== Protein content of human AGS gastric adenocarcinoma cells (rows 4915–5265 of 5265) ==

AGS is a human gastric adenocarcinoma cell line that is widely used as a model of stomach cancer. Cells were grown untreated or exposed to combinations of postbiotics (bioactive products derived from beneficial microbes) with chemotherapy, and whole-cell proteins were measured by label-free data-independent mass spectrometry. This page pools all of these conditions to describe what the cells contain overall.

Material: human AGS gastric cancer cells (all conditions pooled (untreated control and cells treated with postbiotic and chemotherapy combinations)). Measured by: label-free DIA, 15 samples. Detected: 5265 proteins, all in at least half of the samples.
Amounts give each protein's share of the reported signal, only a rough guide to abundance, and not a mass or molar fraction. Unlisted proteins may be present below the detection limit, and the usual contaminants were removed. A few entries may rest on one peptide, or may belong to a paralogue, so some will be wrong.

ATP6V0A2 [Q9Y487]	7.2 ppm, found in 12 of 15
PUM2 [Q8TB72]	7.2 ppm, found in 14 of 15
TNPO2 [O14787]	7.2 ppm
SIRT5 [Q9NXA8]	7.1 ppm
RPUSD4 [Q96CM3]	7.1 ppm, found in 11 of 15
SETD1A [O15047]	7.1 ppm
HECTD3 [Q5T447]	7.1 ppm
ABHD17B [Q5VST6]	7.1 ppm, found in 14 of 15
TCF7/TCF7L1/TCF7L2/… [P36402]	7.1 ppm, found in 12 of 15
GPATCH1 [Q9BRR8]	7.1 ppm, found in 11 of 15
FBXL12 [Q9NXK8]	7.1 ppm, found in 10 of 15
IGF1 [P05019]	7.1 ppm, found in 10 of 15
GULP1 [Q9UBP9]	7.1 ppm, found in 13 of 15
SPATS2 [Q86XZ4]	7.1 ppm, found in 14 of 15
DOP1B [Q9Y3R5]	7.1 ppm
ZNF324 [O75467]	7.1 ppm, found in 8 of 15
FBLN1 [P23142]	7.1 ppm, found in 12 of 15
SLAIN2 [Q9P270]	7 ppm, found in 14 of 15
PHIP [Q8WWQ0]	7 ppm
COMMD8 [Q9NX08]	7 ppm, found in 11 of 15
CHAC2 [Q8WUX2]	7 ppm, found in 12 of 15
RAI14 [Q9P0K7]	7 ppm
URB1 [O60287]	7 ppm
STAT2 [P52630]	6.9 ppm, found in 14 of 15
CDK17 [Q00537]	6.9 ppm, found in 13 of 15
KDM4B [O94953]	6.9 ppm, found in 14 of 15
DMAC2 [Q9NW81]	6.9 ppm, found in 11 of 15
SLC1A4 [P43007]	6.9 ppm
SIGIRR [Q6IA17]	6.9 ppm
ABL1/ABL2 [P00519]	6.9 ppm, found in 14 of 15
SMG8 [Q8ND04]	6.9 ppm
METTL16 [Q86W50]	6.9 ppm, found in 13 of 15
INTS5 [Q6P9B9]	6.9 ppm, found in 14 of 15
RRN3 [Q9NYV6]	6.8 ppm, found in 12 of 15
MAFG [O15525]	6.8 ppm, found in 10 of 15
CTSV [O60911]	6.8 ppm, found in 13 of 15
TRIM4 [Q9C037]	6.8 ppm
APTX [Q7Z2E3]	6.8 ppm, found in 14 of 15
ARL2BP [Q9Y2Y0]	6.8 ppm
SRGAP1 [Q7Z6B7]	6.8 ppm
GATC [O43716]	6.8 ppm, found in 14 of 15
HMG20A [Q9NP66]	6.8 ppm, found in 14 of 15
CAMSAP1 [Q5T5Y3]	6.8 ppm, found in 14 of 15
PDCD4 [Q53EL6]	6.7 ppm, found in 9 of 15
FLCN [Q8NFG4]	6.7 ppm, found in 12 of 15
MGMT [P16455]	6.7 ppm
ATP5IF1 [Q9UII2]	6.7 ppm
STX16 [O14662]	6.7 ppm
EIF2AK3 [Q9NZJ5]	6.7 ppm, found in 12 of 15
HEATR5B [Q9P2D3]	6.7 ppm
ANAPC5 [Q9UJX4]	6.7 ppm
MTMR14 [Q8NCE2]	6.7 ppm, found in 13 of 15
TRAM2 [Q15035]	6.7 ppm, found in 13 of 15
RUSC1 [Q9BVN2]	6.7 ppm, found in 12 of 15
C3orf38 [Q5JPI3]	6.7 ppm, found in 12 of 15
HSD17B11 [Q8NBQ5]	6.7 ppm, found in 14 of 15
LAGE3 [Q14657]	6.6 ppm
TMEM65 [Q6PI78]	6.6 ppm, found in 13 of 15
CNNM3 [Q8NE01]	6.6 ppm
FRMD8 [Q9BZ67]	6.6 ppm, found in 14 of 15
MAN1A2 [O60476]	6.6 ppm, found in 14 of 15
FMC1 [Q96HJ9]	6.6 ppm, found in 14 of 15
TMEM161A [Q9NX61]	6.6 ppm, found in 9 of 15
CFAP298 [P57076]	6.5 ppm
NFATC2 [Q13469]	6.5 ppm, found in 11 of 15
PTK6 [Q13882]	6.5 ppm, found in 8 of 15
CHCHD6 [Q9BRQ6]	6.5 ppm
CDC42BPG [Q6DT37]	6.5 ppm
FAHD2B/FAHD2A [Q6P2I3]	6.5 ppm
SFT2D3 [Q587I9]	6.5 ppm, found in 14 of 15
GLT8D1 [Q68CQ7]	6.4 ppm, found in 12 of 15
LYPD3 [O95274]	6.4 ppm, found in 9 of 15
NKIRAS1 [Q9NYS0]	6.4 ppm, found in 13 of 15
KEAP1 [Q14145]	6.4 ppm, found in 11 of 15
SLPI [P03973]	6.3 ppm, found in 12 of 15
STEAP3 [Q658P3]	6.3 ppm, found in 10 of 15
TRAPPC9 [Q96Q05]	6.3 ppm
MYH3 [P11055]	6.3 ppm, found in 13 of 15
PEX13 [Q92968]	6.3 ppm, found in 14 of 15
TBC1D13 [Q9NVG8]	6.3 ppm, found in 13 of 15
ITSN1 [Q15811]	6.2 ppm
QRSL1 [Q9H0R6]	6.2 ppm, found in 14 of 15
NHERF2 [Q15599]	6.2 ppm
SELENOS [Q9BQE4]	6.2 ppm
BAG1 [Q99933]	6.2 ppm
CLIP2 [Q9UDT6]	6.2 ppm
SELENOO [Q9BVL4]	6.2 ppm
C17orf75 [Q9HAS0]	6.2 ppm, found in 12 of 15
FNBP1 [Q96RU3]	6.2 ppm, found in 14 of 15
POU2F1 [P14859]	6.2 ppm, found in 9 of 15
MCMBP [Q9BTE3]	6.2 ppm
IREB2 [P48200]	6.2 ppm, found in 11 of 15
SLC38A10 [Q9HBR0]	6.2 ppm, found in 11 of 15
PCBP4 [P57723]	6.1 ppm, found in 9 of 15
ENDOG [Q14249]	6.1 ppm, found in 9 of 15
TIMM21 [Q9BVV7]	6.1 ppm, found in 11 of 15
MED12 [Q93074]	6.1 ppm
STXBP6 [Q8NFX7]	6.1 ppm, found in 9 of 15
BCR [P11274]	6.1 ppm
MRPL34 [Q9BQ48]	6.1 ppm, found in 14 of 15
WRAP53 [Q9BUR4]	6.1 ppm, found in 10 of 15
CDYL [Q9Y232]	6.1 ppm, found in 14 of 15
GALNS [P34059]	6.1 ppm, found in 12 of 15
ZNF428 [Q96B54]	6 ppm
KIF13B [Q9NQT8]	6 ppm
SYTL2 [Q9HCH5]	6 ppm, found in 14 of 15
ARHGAP18 [Q8N392]	6 ppm
DGKI [O75912]	6 ppm, found in 14 of 15
XRN1 [Q8IZH2]	6 ppm
ERCC5 [P28715]	6 ppm, found in 14 of 15
INO80C [Q6PI98]	6 ppm, found in 10 of 15
ITPKA [P23677]	6 ppm
RNF149 [Q8NC42]	6 ppm, found in 12 of 15
TMEM87B [Q96K49]	6 ppm
SAP130 [Q9H0E3]	6 ppm, found in 11 of 15
STK38L [Q9Y2H1]	5.9 ppm
CERS5 [Q8N5B7]	5.9 ppm, found in 12 of 15
ALKBH5 [Q6P6C2]	5.9 ppm
TTC27 [Q6P3X3]	5.9 ppm
HPF1 [Q9NWY4]	5.9 ppm, found in 14 of 15
PIAS1 [O75925]	5.9 ppm
PTPN6 [P29350]	5.9 ppm
PUS3 [Q9BZE2]	5.8 ppm, found in 12 of 15
RALGAPA1 [Q6GYQ0]	5.8 ppm, found in 10 of 15
TNIK [Q9UKE5]	5.8 ppm
NCAPD3 [P42695]	5.8 ppm
VPS53 [Q5VIR6]	5.8 ppm
MLKL [Q8NB16]	5.8 ppm
CMPK2 [Q5EBM0]	5.7 ppm, found in 10 of 15
LPIN1 [Q14693]	5.7 ppm, found in 11 of 15
TAF6L [Q9Y6J9]	5.7 ppm, found in 12 of 15
CHMP6 [Q96FZ7]	5.7 ppm
PPM1F [P49593]	5.7 ppm
FOXC1 [Q12948]	5.7 ppm, found in 14 of 15
INO80E [Q8NBZ0]	5.7 ppm, found in 14 of 15
FARS2 [O95363]	5.7 ppm
THAP11 [Q96EK4]	5.7 ppm, found in 12 of 15
ACBD5 [Q5T8D3]	5.7 ppm, found in 9 of 15
CDS1 [Q92903]	5.7 ppm
TBC1D20 [Q96BZ9]	5.6 ppm
CAMSAP2 [Q08AD1]	5.6 ppm, found in 14 of 15
HPDL [Q96IR7]	5.6 ppm, found in 14 of 15
FNDC3B [Q53EP0]	5.6 ppm
COQ7 [Q99807]	5.5 ppm, found in 13 of 15
IPO11 [Q9UI26]	5.5 ppm, found in 10 of 15
LYRM2 [Q9NU23]	5.5 ppm, found in 9 of 15
PABIR1 [Q96E09]	5.5 ppm, found in 10 of 15
ITCH [Q96J02]	5.5 ppm
BIRC6 [Q9NR09]	5.5 ppm, found in 14 of 15
BIN1 [O00499]	5.5 ppm
LMCD1 [Q9NZU5]	5.5 ppm, found in 10 of 15
SNTG1 [Q9NSN8]	5.5 ppm, found in 9 of 15
MZT1 [Q08AG7]	5.4 ppm, found in 11 of 15
NIPBL [Q6KC79]	5.4 ppm, found in 12 of 15
LMTK2 [Q8IWU2]	5.4 ppm, found in 11 of 15
SIRT6 [Q8N6T7]	5.4 ppm
EPB41 [P11171]	5.4 ppm
OTUD3 [Q5T2D3]	5.4 ppm, found in 13 of 15
NHEJ1 [Q9H9Q4]	5.4 ppm
ACTR6 [Q9GZN1]	5.4 ppm
MTRR [Q9UBK8]	5.4 ppm, found in 14 of 15
GRB10 [Q13322]	5.4 ppm, found in 12 of 15
CLYBL [Q8N0X4]	5.4 ppm, found in 9 of 15
TRIM65 [Q6PJ69]	5.4 ppm, found in 14 of 15
TIMMDC1 [Q9NPL8]	5.3 ppm, found in 8 of 15
ANKRD26 [Q9UPS8]	5.3 ppm, found in 8 of 15
TELO2 [Q9Y4R8]	5.3 ppm, found in 13 of 15
GOSR2 [O14653]	5.3 ppm, found in 12 of 15
HMGCR [P04035]	5.3 ppm, found in 10 of 15
SEMA3G [Q9NS98]	5.3 ppm, found in 8 of 15
FILIP1L [Q4L180]	5.3 ppm
NOL8 [Q76FK4]	5.3 ppm, found in 11 of 15
FCHO2 [Q0JRZ9]	5.3 ppm, found in 13 of 15
GOLIM4 [O00461]	5.3 ppm, found in 12 of 15
PRNP [P04156]	5.2 ppm
LY6G6C [O95867]	5.2 ppm, found in 10 of 15
C3 [P01024]	5.2 ppm, found in 9 of 15
RACGAP1 [Q9H0H5]	5.2 ppm, found in 8 of 15
DCUN1D3 [Q8IWE4]	5.2 ppm, found in 13 of 15
SCAF11 [Q99590]	5.1 ppm, found in 10 of 15
GALNT4 [Q8N4A0]	5.1 ppm, found in 12 of 15
WDR54 [Q9H977]	5.1 ppm, found in 10 of 15
TRMT1 [Q9NXH9]	5.1 ppm
NADSYN1 [Q6IA69]	5.1 ppm
STAP2 [Q9UGK3]	5.1 ppm, found in 9 of 15
BRAP [Q7Z569]	5.1 ppm, found in 9 of 15
SMG7 [Q92540]	5.1 ppm, found in 14 of 15
CHMP7 [Q8WUX9]	5.1 ppm
KIFAP3 [Q92845]	5 ppm, found in 12 of 15
IDUA [P35475]	5 ppm, found in 11 of 15
CDK2AP1/CDK2AP2 [O14519]	5 ppm, found in 9 of 15
SLC38A2 [Q96QD8]	5 ppm, found in 14 of 15
CRYAA [P02489]	5 ppm, found in 13 of 15
KDM5A/KDM5C/KDM5D [P29375]	5 ppm, found in 12 of 15
SPAST [Q9UBP0]	4.9 ppm, found in 11 of 15
TJP3 [O95049]	4.9 ppm, found in 13 of 15
IFRD1 [O00458]	4.9 ppm, found in 12 of 15
CYB5R4 [Q7L1T6]	4.9 ppm, found in 10 of 15
MMP24 [Q9Y5R2]	4.9 ppm, found in 11 of 15
NCOR2 [Q9Y618]	4.9 ppm, found in 13 of 15
NUDT4B [A0A024RBG1]	4.9 ppm, found in 8 of 15
RRAD [P55042]	4.8 ppm, found in 9 of 15
TDG [Q13569]	4.8 ppm, found in 11 of 15
GINS3 [Q9BRX5]	4.8 ppm, found in 12 of 15
ASAP2 [O43150]	4.8 ppm, found in 14 of 15
GEMIN6 [Q8WXD5]	4.8 ppm, found in 12 of 15
HPSE [Q9Y251]	4.8 ppm, found in 9 of 15
ISCA1 [Q9BUE6]	4.8 ppm, found in 10 of 15
PEX5 [P50542]	4.7 ppm, found in 13 of 15
B4GALT4 [O60513]	4.7 ppm, found in 9 of 15
SIRT7 [Q9NRC8]	4.6 ppm, found in 10 of 15
EIF2AK4 [Q9P2K8]	4.6 ppm, found in 14 of 15
INPP5A [Q14642]	4.6 ppm, found in 9 of 15
FPGT [O14772]	4.5 ppm, found in 10 of 15
CGAS [Q8N884]	4.5 ppm, found in 9 of 15
SPINDOC [Q9BUA3]	4.5 ppm, found in 13 of 15
TACC2 [O95359]	4.5 ppm, found in 11 of 15
NCKIPSD [Q9NZQ3]	4.5 ppm, found in 11 of 15
TRRAP [Q9Y4A5]	4.5 ppm, found in 13 of 15
GASK1B [Q6UWH4]	4.5 ppm, found in 10 of 15
TMA16 [Q96EY4]	4.5 ppm, found in 8 of 15
PKN1 [Q16512]	4.4 ppm
FOSL1 [P15407]	4.4 ppm, found in 8 of 15
ARFGEF3 [Q5TH69]	4.4 ppm, found in 13 of 15
TEAD3 [Q99594]	4.4 ppm, found in 9 of 15
CCN1 [O00622]	4.4 ppm, found in 9 of 15
FOCAD [Q5VW36]	4.4 ppm, found in 8 of 15
FNBP4 [Q8N3X1]	4.3 ppm, found in 13 of 15
DCTN5 [Q9BTE1]	4.3 ppm, found in 14 of 15
ZC3H8 [Q8N5P1]	4.3 ppm, found in 9 of 15
PLPP6 [Q8IY26]	4.3 ppm, found in 13 of 15
KIAA0930 [Q6ICG6]	4.3 ppm, found in 10 of 15
RBPMS [Q93062]	4.3 ppm, found in 8 of 15
ZDBF2 [Q9HCK1]	4.3 ppm, found in 9 of 15
EFCAB13 [Q8IY85]	4.2 ppm, found in 12 of 15
ZC3HAV1L [Q96H79]	4.2 ppm, found in 10 of 15
ECT2 [Q9H8V3]	4.2 ppm, found in 12 of 15
ATG9A [Q7Z3C6]	4.2 ppm
LONP2 [Q86WA8]	4.1 ppm, found in 9 of 15
FAM83D [Q9H4H8]	4.1 ppm, found in 10 of 15
DCP2 [Q8IU60]	4.1 ppm, found in 9 of 15
URGCP [Q8TCY9]	4.1 ppm, found in 14 of 15
TXNDC2 [Q86VQ3]	4.1 ppm, found in 9 of 15
AFTPH [Q6ULP2]	4 ppm
C19orf25 [Q9UFG5]	4 ppm, found in 9 of 15
KMT2B [Q9UMN6]	4 ppm, found in 11 of 15
NEDD4 [P46934]	4 ppm, found in 11 of 15
KIF3B [O15066]	4 ppm, found in 12 of 15
PLPP2 [O43688]	4 ppm, found in 11 of 15
VPS37B [Q9H9H4]	3.9 ppm, found in 14 of 15
MAEA [Q7L5Y9]	3.9 ppm, found in 13 of 15
ACAP2 [Q15057]	3.9 ppm, found in 14 of 15
TMCC1 [O94876]	3.9 ppm, found in 10 of 15
PIK3C2B [O00750]	3.9 ppm, found in 8 of 15
GRHL2 [Q6ISB3]	3.8 ppm, found in 8 of 15
CCL5 [P13501]	3.8 ppm, found in 11 of 15
UNC5A [Q6ZN44]	3.8 ppm, found in 10 of 15
NSMF [Q6X4W1]	3.8 ppm, found in 9 of 15
STAT6 [P42226]	3.8 ppm, found in 9 of 15
C4BPB [P20851]	3.8 ppm, found in 8 of 15
B4GAT1 [O43505]	3.8 ppm, found in 11 of 15
CEBPB [P17676]	3.7 ppm, found in 9 of 15
NUSAP1 [Q9BXS6]	3.7 ppm, found in 9 of 15
COBL [O75128]	3.7 ppm, found in 10 of 15
RAB5IF [Q9BUV8]	3.7 ppm, found in 8 of 15
SYCP1 [Q15431]	3.7 ppm, found in 10 of 15
RNF223 [E7ERA6]	3.6 ppm, found in 12 of 15
ARLN [Q8WVX3]	3.6 ppm, found in 14 of 15
PNISR [Q8TF01]	3.6 ppm, found in 9 of 15
GALNT12 [Q8IXK2]	3.6 ppm
CMSS1 [Q9BQ75]	3.6 ppm, found in 9 of 15
IVNS1ABP [Q9Y6Y0]	3.6 ppm, found in 11 of 15
NMT2 [O60551]	3.6 ppm, found in 11 of 15
RSAD2 [Q8WXG1]	3.6 ppm, found in 11 of 15
SULT1A3/SULT1A4 [P0DMM9]	3.6 ppm, found in 9 of 15
MTM1 [Q13496]	3.5 ppm, found in 13 of 15
ABHD3 [Q8WU67]	3.5 ppm, found in 8 of 15
CCSAP [Q6IQ19]	3.5 ppm, found in 10 of 15
TAB2 [Q9NYJ8]	3.5 ppm, found in 8 of 15
ZDHHC5 [Q9C0B5]	3.5 ppm, found in 14 of 15
DHX35 [Q9H5Z1]	3.4 ppm, found in 9 of 15
MCF2L [O15068]	3.4 ppm, found in 10 of 15
MRM1 [Q6IN84]	3.3 ppm, found in 13 of 15
SMG9 [Q9H0W8]	3.3 ppm, found in 11 of 15
PSTPIP2 [Q9H939]	3.2 ppm, found in 9 of 15
ZFYVE16 [Q7Z3T8]	3.2 ppm, found in 11 of 15
DMAP1 [Q9NPF5]	3.2 ppm, found in 9 of 15
BRF1 [Q92994]	3.2 ppm, found in 8 of 15
XIAP [P98170]	3.2 ppm, found in 8 of 15
SPATA33 [Q96N06]	3.1 ppm, found in 9 of 15
LDLRAP1 [Q5SW96]	3.1 ppm, found in 9 of 15
CACUL1 [Q86Y37]	3.1 ppm, found in 11 of 15
HIPK1 [Q86Z02]	3.1 ppm, found in 13 of 15
STAT5A/STAT5B [P42229]	3.1 ppm, found in 12 of 15
AQP3 [Q92482]	3 ppm, found in 8 of 15
MFHAS1 [Q9Y4C4]	3 ppm, found in 11 of 15
AP3M2 [P53677]	2.9 ppm, found in 10 of 15
LHPP [Q9H008]	2.8 ppm, found in 8 of 15
PPP1R9B [Q96SB3]	2.8 ppm, found in 14 of 15
TAF10 [Q12962]	2.8 ppm, found in 13 of 15
SUGP2 [Q8IX01]	2.8 ppm, found in 13 of 15
DAP [P51397]	2.8 ppm, found in 13 of 15
RRP36 [Q96EU6]	2.8 ppm, found in 8 of 15
SPAG1 [Q07617]	2.8 ppm, found in 10 of 15
FCGRT [P55899]	2.8 ppm, found in 9 of 15
COMTD1 [Q86VU5]	2.7 ppm, found in 8 of 15
KLC2 [Q9H0B6]	2.7 ppm, found in 8 of 15
BLOC1S6 [Q9UL45]	2.7 ppm, found in 10 of 15
HMGA2 [P52926]	2.7 ppm, found in 13 of 15
MSRA [Q9UJ68]	2.7 ppm, found in 14 of 15
SEL1L3 [Q68CR1]	2.7 ppm, found in 10 of 15
ARIH2 [O95376]	2.7 ppm, found in 8 of 15
TSC1 [Q92574]	2.6 ppm, found in 10 of 15
CXXC1 [Q9P0U4]	2.6 ppm, found in 9 of 15
HMGN5 [P82970]	2.6 ppm, found in 10 of 15
ALKBH1 [Q13686]	2.6 ppm, found in 9 of 15
CDCA2 [Q69YH5]	2.5 ppm, found in 11 of 15
TARBP2 [Q15633]	2.5 ppm, found in 9 of 15
SMPDL3B [Q92485]	2.4 ppm, found in 9 of 15
TEFM [Q96QE5]	2.4 ppm, found in 9 of 15
CEP55 [Q53EZ4]	2.4 ppm, found in 8 of 15
C12orf60 [Q5U649]	2.4 ppm, found in 14 of 15
TRMU [O75648]	2.3 ppm, found in 9 of 15
ARPIN [Q7Z6K5]	2.2 ppm, found in 10 of 15
NOCT [Q9UK39]	2.1 ppm, found in 8 of 15
TERF2 [Q15554]	2.1 ppm, found in 9 of 15
CHGB [P05060]	2.1 ppm, found in 11 of 15
HMCN1 [Q96RW7]	2 ppm, found in 13 of 15
ATG2B [Q96BY7]	2 ppm, found in 9 of 15
SPOCD1 [Q6ZMY3]	2 ppm, found in 8 of 15
PDE4DIP [Q5VU43]	2 ppm, found in 8 of 15
NKX1-2 [Q9UD57]	2 ppm, found in 13 of 15
COL17A1 [Q9UMD9]	1.9 ppm, found in 10 of 15
CHIC2 [Q9UKJ5]	1.9 ppm, found in 9 of 15
NIPA1 [Q7RTP0]	1.7 ppm, found in 11 of 15
NACA4P [Q9BZK3]	1.7 ppm, found in 8 of 15
TRANK1 [O15050]	1.6 ppm, found in 9 of 15
PRAMEF17 [Q5VTA0]	1.6 ppm, found in 11 of 15
FOSB [P53539]	1.6 ppm, found in 8 of 15
VARS2 [Q5ST30]	1.6 ppm, found in 10 of 15
TRPC4AP [Q8TEL6]	1.5 ppm, found in 10 of 15
RAD51C [O43502]	1.5 ppm, found in 12 of 15
CDK13 [Q14004]	1.4 ppm, found in 10 of 15
FIGNL1 [Q6PIW4]	1.4 ppm, found in 11 of 15
CNTNAP1 [P78357]	1.3 ppm, found in 10 of 15
RNF170 [Q96K19]	1.3 ppm, found in 8 of 15
RETREG3 [Q86VR2]	1.2 ppm, found in 8 of 15
ZMAT3 [Q9HA38]	1.1 ppm, found in 8 of 15
C1orf174 [Q8IYL3]	1.1 ppm, found in 8 of 15
IFI16/PYHIN1 [Q16666]	1 ppm, found in 11 of 15
SH3BGRL [O75368]	0.76 ppm, found in 8 of 15